nomo – BOS complex subunit NOMO1 in Danio rerio

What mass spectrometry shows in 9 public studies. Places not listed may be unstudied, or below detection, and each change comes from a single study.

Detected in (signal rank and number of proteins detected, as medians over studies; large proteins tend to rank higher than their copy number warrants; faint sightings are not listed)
PAC2 cells; no. 950 of 6400 (1 study)
embryo; no. 1000 of 5700 (2 studies, 400 to 1600)
larva; no. 1300 of 6000 (1 study)
liver; no. 1400 of 5200 (1 study)
atrium; no. 1800 of 5300 (1 study)
ventricle; no. 1800 of 5000 (1 study)
endothelial cells; no. 1400 of 2000 (1 study)
larval trunk; no. 2300 of 5700 (1 study)
sperm; no. 3200 of 4700 (1 study)